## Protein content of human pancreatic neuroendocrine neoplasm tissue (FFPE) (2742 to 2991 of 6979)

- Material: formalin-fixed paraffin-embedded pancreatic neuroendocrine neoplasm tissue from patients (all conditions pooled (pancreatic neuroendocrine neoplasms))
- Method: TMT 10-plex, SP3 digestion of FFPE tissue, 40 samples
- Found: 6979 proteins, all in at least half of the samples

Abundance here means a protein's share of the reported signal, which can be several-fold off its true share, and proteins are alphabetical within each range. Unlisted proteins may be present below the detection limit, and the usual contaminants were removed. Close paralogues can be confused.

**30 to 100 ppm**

| gene | accession | protein |
| --- | --- | --- |
| ABR | Q12979 | Active breakpoint cluster region-related protein |
| ACTR10 | Q9NZ32 | Actin-related protein 10 |
| ACYP1 | P07311 | Acylphosphatase-1 |
| ADRM1 | Q16186 | Proteasomal ubiquitin receptor ADRM1 |
| AKAP8 | O43823 | A-kinase anchor protein 8 |
| AKR1B10 | O60218 | Aldo-keto reductase family 1 member B10 |
| ALCAM | Q13740 | CD166 antigen |
| ALG1 | Q9BT22 | Chitobiosyldiphosphodolichol beta-mannosyltransferase |
| ANKLE2 | Q86XL3 | Ankyrin repeat and LEM domain-containing protein 2 |
| AP1M2 | Q9Y6Q5 | AP-1 complex subunit mu-2 |
| ARFGAP1 | Q8N6T3 | ADP-ribosylation factor GTPase-activating protein 1 |
| ARL8A | Q96BM9 | ADP-ribosylation factor-like protein 8A |
| ARMC10 | Q8N2F6 | Armadillo repeat-containing protein 10 |
| ATAD1 | Q8NBU5 | Outer mitochondrial transmembrane helix translocase |
| ATP6V1G1 | O75348 | V-type proton ATPase subunit G 1 |
| ATXN10 | Q9UBB4 | Ataxin-10 |
| BANF1 | O75531 | Barrier-to-autointegration factor |
| BCAT2 | O15382 | Branched-chain-amino-acid aminotransferase, mitochondrial |
| BLOC1S3 | Q6QNY0 | Biogenesis of lysosome-related organelles complex 1 subunit 3 |
| BMI1 | P35226 | Polycomb complex protein BMI-1 |
| BOP1 | Q14137 | Ribosome biogenesis protein BOP1 |
| BPTF | Q12830 | Nucleosome-remodeling factor subunit BPTF |
| BRI3BP | Q8WY22 | BRI3-binding protein |
| BZW2 | Q9Y6E2 | eIF5-mimic protein 1 |
| C1orf198 | Q9H425 | Uncharacterized protein C1orf198 |
| CAB39 | Q9Y376 | Calcium-binding protein 39 |
| CAPS | Q13938 | Calcyphosin |
| CBX8 | Q9HC52 | Chromobox protein homolog 8 |
| CCDC90B | Q9GZT6 | Coiled-coil domain-containing protein 90B, mitochondrial |
| CD55 | P08174 | Complement decay-accelerating factor |
| CDC42EP4 | Q9H3Q1 | Cdc42 effector protein 4 |
| CDK12 | Q9NYV4 | Cyclin-dependent kinase 12 |
| CFI | P05156 | Complement factor I |
| CHCHD2 | Q9Y6H1 | Coiled-coil-helix-coiled-coil-helix domain-containing protein 2 |
| CHORDC1 | Q9UHD1 | Cysteine and histidine-rich domain-containing protein 1 |
| CLSTN1 | O94985 | Calsyntenin-1 |
| CMC1 | Q7Z7K0 | COX assembly mitochondrial protein homolog |
| CNOT2 | Q9NZN8 | CCR4-NOT transcription complex subunit 2 |
| CNPY3 | Q9BT09 | Protein canopy homolog 3 |
| COBLL1 | Q53SF7 | Cordon-bleu protein-like 1 |
| COPS8 | Q99627 | COP9 signalosome complex subunit 8 |
| COX7C | P15954 | Cytochrome c oxidase subunit 7C, mitochondrial |
| CRTAC1 | Q9NQ79 | Cartilage acidic protein 1 |
| CRYZL1 | O95825 | Quinone oxidoreductase-like protein 1 |
| CSNK2A1 | P68400 | Casein kinase II subunit alpha |
| CTCF | P49711 | Transcriptional repressor CTCF |
| CTPS1 | P17812 | CTP synthase 1 |
| CYP51A1 | Q16850 | Lanosterol 14-alpha demethylase |
| DAP3 | P51398 | Small ribosomal subunit protein mS29 |
| DARS2 | Q6PI48 | Aspartate--tRNA ligase, mitochondrial |
| DENND4C | Q5VZ89 | DENN domain-containing protein 4C |
| DNAJC17 | Q9NVM6 | DnaJ homolog subfamily C member 17 |
| DNTTIP2 | Q5QJE6 | Deoxynucleotidyltransferase terminal-interacting protein 2 |
| DOCK1 | Q14185 | Dedicator of cytokinesis protein 1 |
| DPM3 | Q9P2X0 | Dolichol-phosphate mannosyltransferase subunit 3 |
| DTNBP1 | Q96EV8 | Dysbindin |
| DYNC2H1 | Q8NCM8 | Cytoplasmic dynein 2 heavy chain 1 |
| ECHDC1 | Q9NTX5 | Ethylmalonyl-CoA decarboxylase |
| EFEMP2 | O95967 | EGF-containing fibulin-like extracellular matrix protein 2 |
| EFL1 | Q7Z2Z2 | Elongation factor-like GTPase 1 |
| EGLN1 | Q9GZT9 | Egl nine homolog 1 |
| EIF2B2 | P49770 | Translation initiation factor eIF2B subunit beta |
| EIF2B4 | Q9UI10 | Translation initiation factor eIF2B subunit delta |
| EIF3M | Q7L2H7 | Eukaryotic translation initiation factor 3 subunit M |
| EIF6 | P56537 | Eukaryotic translation initiation factor 6 |
| EIPR1 | Q53HC9 | EARP and GARP complex-interacting protein 1 |
| ELAC2 | Q9BQ52 | Zinc phosphodiesterase ELAC protein 2 |
| EMC8 | O43402 | ER membrane protein complex subunit 8 |
| ENDOD1 | O94919 | Endonuclease domain-containing 1 protein |
| EPN1 | Q9Y6I3 | Epsin-1 |
| EXOC2 | Q96KP1 | Exocyst complex component 2 |
| F12 | P00748 | Coagulation factor XII |
| FAHD1 | Q6P587 | Oxaloacetate tautomerase FAHD1, mitochondrial |
| FAM136A | Q96C01 | Protein FAM136A |
| FECH | P22830 | Ferrochelatase, mitochondrial |
| FHL2 | Q14192 | Four and a half LIM domains protein 2 |
| FKBP2 | P26885 | Peptidyl-prolyl cis-trans isomerase FKBP2 |
| FLYWCH2 | Q96CP2 | FLYWCH family member 2 |
| FNBP1 | Q96RU3 | Formin-binding protein 1 |
| FTCD | O95954 | Formimidoyltransferase-cyclodeaminase |
| FUCA2 | Q9BTY2 | Plasma alpha-L-fucosidase |
| GALK2 | Q01415 | N-acetylgalactosamine kinase |
| GALNT1 | Q10472 | Polypeptide N-acetylgalactosaminyltransferase 1 |
| GALNT13 | Q8IUC8 | Polypeptide N-acetylgalactosaminyltransferase 13 |
| GATAD2B | Q8WXI9 | Transcriptional repressor p66-beta |
| GBP2 | P32456 | Guanylate-binding protein 2 |
| GHITM | Q9H3K2 | Growth hormone-inducible transmembrane protein |
| GLB1 | P16278 | Beta-galactosidase |
| GNA11 | P29992 | Guanine nucleotide-binding protein subunit alpha-11 |
| GNAZ | P19086 | Guanine nucleotide-binding protein G(z) subunit alpha |
| GNB4 | Q9HAV0 | Guanine nucleotide-binding protein subunit beta-4 |
| GOSR1 | O95249 | Golgi SNAP receptor complex member 1 |
| GRK2 | P25098 | Beta-adrenergic receptor kinase 1 |
| GSTM2 | P28161 | Glutathione S-transferase Mu 2 |
| GTPBP1 | O00178 | GTP-binding protein 1 |
| GUCY1B1 | Q02153 | Guanylate cyclase soluble subunit beta-1 |
| HACD2 | Q6Y1H2 | Very-long-chain (3R)-3-hydroxyacyl-CoA dehydratase 2 |
| HARS2 | P49590 | Histidine--tRNA ligase, mitochondrial |
| HDDC3 | Q8N4P3 | Guanosine-3',5'-bis(diphosphate) 3'-pyrophosphohydrolase MESH1 |
| HDHD5 | Q9BXW7 | Haloacid dehalogenase-like hydrolase domain-containing 5 |
| HK2 | P52789 | Hexokinase-2 |
| HNMT | P50135 | Histamine N-methyltransferase |
| HSPA12A | O43301 | Heat shock 70 kDa protein 12A |
| IGLV3-21 | P80748 | Immunoglobulin lambda variable 3-21 |
| ILKAP | Q9H0C8 | Integrin-linked kinase-associated serine/threonine phosphatase 2C |
| INTS13 | Q9NVM9 | Integrator complex subunit 13 |
| KIAA1191 | Q96A73 | Putative monooxygenase p33MONOX |
| KPNA3 | O00505 | Importin subunit alpha-4 |
| L2HGDH | Q9H9P8 | L-2-hydroxyglutarate dehydrogenase, mitochondrial |
| LAMP2 | P13473 | Lysosome-associated membrane glycoprotein 2 |
| LARP4B | Q92615 | La-related protein 4B |
| LCLAT1 | Q6UWP7 | Lysocardiolipin acyltransferase 1 |
| LCMT1 | Q9UIC8 | Leucine carboxyl methyltransferase 1 |
| LHPP | Q9H008 | Phospholysine phosphohistidine inorganic pyrophosphate phosphatase |
| LIG3 | P49916 | DNA ligase 3 |
| LMBRD2 | Q68DH5 | G-protein coupled receptor-associated protein LMBRD2 |
| LNPK | Q9C0E8 | Endoplasmic reticulum junction formation protein lunapark |
| LRRC20 | Q8TCA0 | Leucine-rich repeat-containing protein 20 |
| LSG1 | Q9H089 | Large subunit GTPase 1 homolog |
| LYRM7 | Q5U5X0 | Complex III assembly factor LYRM7 |
| MAN2B2 | Q9Y2E5 | Epididymis-specific alpha-mannosidase |
| MAP2K3 | P46734 | Dual specificity mitogen-activated protein kinase kinase 3 |
| MAP7D1 | Q3KQU3 | MAP7 domain-containing protein 1 |
| MAP7D3 | Q8IWC1 | MAP7 domain-containing protein 3 |
| MAPKAPK2 | P49137 | MAP kinase-activated protein kinase 2 |
| MAVS | Q7Z434 | Mitochondrial antiviral-signaling protein |
| MBD1 | Q9UIS9 | Methyl-CpG-binding domain protein 1 |
| MCU | Q8NE86 | Calcium uniporter protein, mitochondrial |
| MEPCE | Q7L2J0 | 7SK snRNA methylphosphate capping enzyme |
| MIEN1 | Q9BRT3 | Migration and invasion enhancer 1 |
| MIPEP | Q99797 | Mitochondrial intermediate peptidase |
| MLF2 | Q15773 | Myeloid leukemia factor 2 |
| MPI | P34949 | Mannose-6-phosphate isomerase |
| MPP2 | Q14168 | MAGUK p55 subfamily member 2 |
| MRPL37 | Q9BZE1 | Large ribosomal subunit protein mL37 |
| MRPL4 | Q9BYD3 | Large ribosomal subunit protein uL4m |
| MRPL40 | Q9NQ50 | Large ribosomal subunit protein mL40 |
| MRPS27 | Q92552 | Small ribosomal subunit protein mS27 |
| MRPS35 | P82673 | Small ribosomal subunit protein mS35 |
| MSRA | Q9UJ68 | Mitochondrial peptide methionine sulfoxide reductase |
| MTPAP | Q9NVV4 | Poly(A) RNA polymerase, mitochondrial |
| MXRA5 | Q9NR99 | Matrix-remodeling-associated protein 5 |
| MYO1E | Q12965 | Unconventional myosin-Ie |
| NAGLU | P54802 | Alpha-N-acetylglucosaminidase |
| NBN | O60934 | Nibrin |
| NCDN | Q9UBB6 | Neurochondrin |
| NDUFA6 | P56556 | NADH dehydrogenase [ubiquinone] 1 alpha subcomplex subunit 6 |
| NDUFS2 | O75306 | NADH dehydrogenase [ubiquinone] iron-sulfur protein 2, mitochondrial |
| NELFB | Q8WX92 | Negative elongation factor B |
| NFIC | P08651 | Nuclear factor 1 C-type |
| NFS1 | Q9Y697 | Cysteine desulfurase |
| NIT1 | Q86X76 | Deaminated glutathione amidase |
| NKRF | O15226 | NF-kappa-B-repressing factor |
| NOP14 | P78316 | Nucleolar protein 14 |
| NOVA1 | P51513 | RNA-binding protein Nova-1 |
| NOVA2 | Q9UNW9 | RNA-binding protein Nova-2 |
| NRCAM | Q92823 | Neuronal cell adhesion molecule |
| NUDT12 | Q9BQG2 | NAD-capped RNA hydrolase NUDT12 |
| NUDT19 | A8MXV4 | Acyl-coenzyme A diphosphatase NUDT19 |
| NUP35 | Q8NFH5 | Nucleoporin NUP35 |
| NUP43 | Q8NFH3 | Nucleoporin Nup43 |
| NUP54 | Q7Z3B4 | Nucleoporin p54 |
| NUP88 | Q99567 | Nuclear pore complex protein Nup88 |
| OAS3 | Q9Y6K5 | 2'-5'-oligoadenylate synthase 3 |
| OSBPL2 | Q9H1P3 | Oxysterol-binding protein-related protein 2 |
| OSTF1 | Q92882 | Osteoclast-stimulating factor 1 |
| PACS1 | Q6VY07 | Phosphofurin acidic cluster sorting protein 1 |
| PAIP1 | Q9H074 | Polyadenylate-binding protein-interacting protein 1 |
| PARN | O95453 | Poly(A)-specific ribonuclease PARN |
| PAWR | Q96IZ0 | PRKC apoptosis WT1 regulator protein |
| PCOLCE | Q15113 | Procollagen C-endopeptidase enhancer 1 |
| PDGFRB | P09619 | Platelet-derived growth factor receptor beta |
| PDZK1 | Q5T2W1 | Na(+)/H(+) exchange regulatory cofactor NHE-RF3 |
| PEX19 | P40855 | Peroxisomal biogenesis factor 19 |
| PFDN4 | Q9NQP4 | Prefoldin subunit 4 |
| PHF2 | O75151 | Lysine-specific demethylase PHF2 |
| PITPNM1 | O00562 | Membrane-associated phosphatidylinositol transfer protein 1 |
| PLCB4 | Q15147 | 1-phosphatidylinositol 4,5-bisphosphate phosphodiesterase beta-4 |
| PLCG2 | P16885 | 1-phosphatidylinositol 4,5-bisphosphate phosphodiesterase gamma-2 |
| PLEKHA5 | Q9HAU0 | Pleckstrin homology domain-containing family A member 5 |
| PLGRKT | Q9HBL7 | Plasminogen receptor (KT) |
| POGLUT1 | Q8NBL1 | Protein O-glucosyltransferase 1 |
| POGZ | Q7Z3K3 | Pogo transposable element with ZNF domain |
| POLR1C | O15160 | DNA-directed RNA polymerases I and III subunit RPAC1 |
| PPME1 | Q9Y570 | Protein phosphatase methylesterase 1 |
| PPP1R2 | P41236 | Protein phosphatase inhibitor 2 |
| PPP4R3A | Q6IN85 | Serine/threonine-protein phosphatase 4 regulatory subunit 3A |
| PREPL | Q4J6C6 | Prolyl endopeptidase-like |
| PRPH | P41219 | Peripherin |
| PSMD10 | O75832 | 26S proteasome non-ATPase regulatory subunit 10 |
| PTDSS1 | P48651 | Phosphatidylserine synthase 1 |
| PXN | P49023 | Paxillin |
| PYCR2 | Q96C36 | Pyrroline-5-carboxylate reductase 2 |
| QPRT | Q15274 | Nicotinate-nucleotide pyrophosphorylase [carboxylating] |
| QTRT1 | Q9BXR0 | Queuine tRNA-ribosyltransferase catalytic subunit 1 |
| RAB13 | P51153 | Ras-related protein Rab-13 |
| RAB22A | Q9UL26 | Ras-related protein Rab-22A |
| RAB3C | Q96E17 | Ras-related protein Rab-3C |
| RBBP5 | Q15291 | Retinoblastoma-binding protein 5 |
| REPS1 | Q96D71 | RalBP1-associated Eps domain-containing protein 1 |
| RFC1 | P35251 | Replication factor C subunit 1 |
| RGN | Q15493 | Regucalcin |
| RPS26 | P62854 | Small ribosomal subunit protein eS26 |
| RUSF1 | Q96GQ5 | RUS family member 1 |
| SARDH | Q9UL12 | Sarcosine dehydrogenase, mitochondrial |
| SCLY | Q96I15 | Selenocysteine lyase |
| SEPTIN6 | Q14141 | Septin-6 |
| SEPTIN8 | Q92599 | Septin-8 |
| SETD3 | Q86TU7 | Actin-histidine N-methyltransferase |
| SHFL | Q9NUL5 | Shiftless antiviral inhibitor of ribosomal frameshifting protein |
| SLC12A2 | P55011 | Solute carrier family 12 member 2 |
| SLC25A4 | P12235 | ADP/ATP translocase 1 |
| SLC27A4 | Q6P1M0 | Long-chain fatty acid transport protein 4 |
| SLC37A4 | O43826 | Glucose-6-phosphate exchanger SLC37A4 |
| SNCG | O76070 | Gamma-synuclein |
| SNX18 | Q96RF0 | Sorting nexin-18 |
| SPARCL1 | Q14515 | SPARC-like protein 1 |
| SQSTM1 | Q13501 | Sequestosome-1 |
| SRBD1 | Q8N5C6 | S1 RNA-binding domain-containing protein 1 |
| SRP19 | P09132 | Signal recognition particle 19 kDa protein |
| STARD10 | Q9Y365 | START domain-containing protein 10 |
| STRBP | Q96SI9 | Spermatid perinuclear RNA-binding protein |
| STX3 | Q13277 | Syntaxin-3 |
| STX5 | Q13190 | Syntaxin-5 |
| STXBP5 | Q5T5C0 | Syntaxin-binding protein 5 |
| SULT1A1 | P50225 | Sulfotransferase 1A1 |
| SURF6 | O75683 | Surfeit locus protein 6 |
| SYT5 | O00445 | Synaptotagmin-5 |
| SYVN1 | Q86TM6 | E3 ubiquitin-protein ligase synoviolin |
| TMEM214 | Q6NUQ4 | Transmembrane protein 214 |
| TMEM30A | Q9NV96 | Cell cycle control protein 50A |
| TNFAIP2 | Q03169 | Tumor necrosis factor alpha-induced protein 2 |
| TRANK1 | O15050 | TPR and ankyrin repeat-containing protein 1 |
| TRAPPC8 | Q9Y2L5 | Trafficking protein particle complex subunit 8 |
| TRIM56 | Q9BRZ2 | E3 ubiquitin-protein ligase TRIM56 |
| TST | Q16762 | Thiosulfate sulfurtransferase |
| TTC38 | Q5R3I4 | Tetratricopeptide repeat protein 38 |
| TTC7B | Q86TV6 | Tetratricopeptide repeat protein 7B |
| TUBG1 | P23258 | Tubulin gamma-1 chain |
| UBE4A | Q14139 | Ubiquitin conjugation factor E4 A |
| UBXN6 | Q9BZV1 | UBX domain-containing protein 6 |
| USP11 | P51784 | Ubiquitin carboxyl-terminal hydrolase 11 |
| VPS13A | Q96RL7 | Intermembrane lipid transfer protein VPS13A |
| WAPL | Q7Z5K2 | Wings apart-like protein homolog |
| WASHC4 | Q2M389 | WASH complex subunit 4 |
| WIPF2 | Q8TF74 | WAS/WASL-interacting protein family member 2 |
| XRN1 | Q8IZH2 | 5'-3' exoribonuclease 1 |
| ZFYVE16 | Q7Z3T8 | Zinc finger FYVE domain-containing protein 16 |
| ZNF438 | Q7Z4V0 | Zinc finger protein 438 |
| ZZEF1 | O43149 | Zinc finger ZZ-type and EF-hand domain-containing protein 1 |